== TMED8 – Transmembrane p24 trafficking protein family member 8 in Chlorocebus sabaeus ==

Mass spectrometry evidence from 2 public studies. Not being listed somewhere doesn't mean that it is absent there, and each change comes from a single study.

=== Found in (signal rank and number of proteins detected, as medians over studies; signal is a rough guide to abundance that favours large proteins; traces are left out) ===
* COS-7 cells [no. 3500 of 7900 (1 study)]
* Vero E6 cells (Chlorocebus sabaeus with Severe acute respiratory syndrome coronavirus 2) [no. 3800 of 6100 (1 study)]
* Vero E6 cells [no. 3800 of 6100 (1 study)]